Metabolites in whole brain of one-year-old wild-type rats measured by GC-MS

Brain tissue from one-year-old wild-type rats, the controls in a study of rats that make human amylin, was extracted and analysed by untargeted gas chromatography–mass spectrometry after methoximation and trimethylsilylation. This method detects small polar metabolites, fatty acids and sterols, not intact complex lipids.

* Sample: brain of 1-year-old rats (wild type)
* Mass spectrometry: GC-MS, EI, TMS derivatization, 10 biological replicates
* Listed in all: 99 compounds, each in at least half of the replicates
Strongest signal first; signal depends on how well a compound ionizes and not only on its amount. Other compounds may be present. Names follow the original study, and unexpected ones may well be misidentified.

{"name": "Cholesterol", "detected_in": "10/10"}
{"name": "Phosphoric acid", "detected_in": "10/10"}
{"name": "myo-Inositol", "detected_in": "10/10"}
{"name": "MG 18:0", "detected_in": "10/10"}
{"name": "Glutamic acid", "detected_in": "10/10"}
{"name": "Lactic acid", "detected_in": "10/10"}
{"name": "N-Acetylaspartic acid", "detected_in": "10/10"}
{"name": "Stearic acid", "detected_in": "10/10"}
{"name": "GABA", "detected_in": "10/10"}
{"name": "Palmitic acid", "detected_in": "10/10"}
{"name": "Inosine", "detected_in": "10/10"}
{"name": "Oleic acid", "detected_in": "10/10"}
{"name": "Urea", "detected_in": "10/10"}
{"name": "MG 16:0", "detected_in": "10/10"}
{"name": "2-Hydroxybutyric acid", "detected_in": "10/10"}
{"name": "Arachidonic acid or Eicosapentaenoic acid", "detected_in": "10/10"}
{"name": "Dehydroascorbic acid", "detected_in": "10/10"}
{"name": "Glutamine", "detected_in": "10/10"}
{"name": "Malic acid", "detected_in": "10/10"}
{"name": "Docosahexaenoic acid", "detected_in": "10/10"}
{"name": "Methylphosphate", "detected_in": "10/10"}
{"name": "Serine", "detected_in": "10/10"}
{"name": "Glycine", "detected_in": "10/10"}
{"name": "Aspartic acid", "detected_in": "10/10"}
{"name": "Hypoxanthine", "detected_in": "10/10"}
{"name": "Lactamide", "detected_in": "10/10"}
{"name": "Glycerol", "detected_in": "10/10"}
{"name": "Phosphoethanolamine", "detected_in": "10/10"}
{"name": "Threonine", "detected_in": "10/10"}
{"name": "Malonic acid", "detected_in": "10/10"}
{"name": "Citric acid or Isocitric acid", "detected_in": "10/10"}
{"name": "Alanine", "detected_in": "10/10"}
{"name": "Hexose", "detected_in": "10/10"}
{"name": "Hexose phosphate", "detected_in": "10/10"}
{"name": "Aldopentose", "detected_in": "10/10"}
{"name": "Campesterol", "detected_in": "10/10"}
{"name": "Heptadecanoic acid or Octadecanol", "detected_in": "10/10"}
{"name": "Phenylalanine", "detected_in": "10/10"}
{"name": "Spermidine", "detected_in": "10/10"}
{"name": "Lysine", "detected_in": "10/10"}
{"name": "Xanthine", "detected_in": "10/10"}
{"name": "Glycerol 3-phosphate", "detected_in": "10/10"}
{"name": "Myristic acid or Pentadecanol", "detected_in": "10/10"}
{"name": "Ethanolamine", "detected_in": "10/10"}
{"name": "Adenosine", "detected_in": "8/10"}
{"name": "Ascorbic acid", "detected_in": "10/10"}
{"name": "Uracil", "detected_in": "10/10"}
{"name": "Nicotinamide", "detected_in": "10/10"}
{"name": "Cysteinesulfinic acid", "detected_in": "10/10"}
{"name": "Maleic acid", "detected_in": "6/10"}
{"name": "Purine riboside", "detected_in": "10/10"}
{"name": "3-Hydroxybutyric acid", "detected_in": "10/10"}
{"name": "Inositol 2-phosphate", "detected_in": "10/10"}
{"name": "Leucine or Isoleucine", "detected_in": "9/10"}
{"name": "Fumaric acid", "detected_in": "10/10"}
{"name": "N-Acetylneuraminic acid", "detected_in": "10/10"}
{"name": "2-Aminoadipic acid", "detected_in": "7/10"}
{"name": "Fructose 6-phosphate", "detected_in": "9/10"}
{"name": "Aminomalonic acid", "detected_in": "10/10"}
{"name": "beta-Sitosterol", "detected_in": "9/10"}
{"name": "Hexitol", "detected_in": "9/10"}
{"name": "Valine", "detected_in": "10/10"}
{"name": "15Z-Tetracosenoic acid", "detected_in": "10/10"}
{"name": "Taurine", "detected_in": "7/10"}
{"name": "Threonic acid or Erythronic acid", "detected_in": "8/10"}
{"name": "Lignoceric acid", "detected_in": "10/10"}
{"name": "Arachidic acid", "detected_in": "10/10"}
{"name": "5-Aminovaleric acid", "detected_in": "7/10"}
{"name": "Tyrosine", "detected_in": "10/10"}
{"name": "Pentitol", "detected_in": "10/10"}
{"name": "Ketopentose 5-phosphate", "detected_in": "10/10"}
{"name": "Benzoic acid", "detected_in": "10/10"}
{"name": "2-Hydroxypyridine", "detected_in": "10/10"}
{"name": "Pyrophosphate", "detected_in": "10/10"}
{"name": "Threitol or Erythritol", "detected_in": "10/10"}
{"name": "Sedoheptulose", "detected_in": "10/10"}
{"name": "Erythronic acid or Threonic acid", "detected_in": "9/10"}
{"name": "Proline", "detected_in": "10/10"}
{"name": "Ketohexose", "detected_in": "10/10"}
{"name": "Asparagine", "detected_in": "6/10"}
{"name": "Dihydroxyacetone phosphate", "detected_in": "10/10"}
{"name": "Pentadecanoic acid", "detected_in": "9/10"}
{"name": "Uridine or Pseudouridine", "detected_in": "7/10"}
{"name": "Guanosine", "detected_in": "8/10"}
{"name": "Behenic acid", "detected_in": "10/10"}
{"name": "13Z-Docosenoic acid", "detected_in": "7/10"}
{"name": "1-Hexadecanol", "detected_in": "10/10"}
{"name": "beta-Alanine", "detected_in": "10/10"}
{"name": "Ononitol", "detected_in": "6/10"}
{"name": "Linoleic acid", "detected_in": "6/10"}
{"name": "Hydroxyproline", "detected_in": "7/10"}
{"name": "Putrescine", "detected_in": "8/10"}
{"name": "Disaccharide", "detected_in": "8/10"}
{"name": "Tricosanoic acid", "detected_in": "5/10"}
{"name": "Glycyl-proline", "detected_in": "6/10"}
{"name": "Tyramine", "detected_in": "6/10"}
{"name": "Phenol", "detected_in": "5/10"}
{"name": "Tryptophan", "detected_in": "5/10"}
{"name": "Pantothenic acid", "detected_in": "5/10"}

Cholesterol dominates the signal, as expected for myelin-rich brain tissue. myo-Inositol, N-acetylaspartic acid, glutamic acid and GABA rank near the top, all characteristic brain metabolites. Phosphoric acid ranks high partly because phosphorylated compounds break down during derivatization.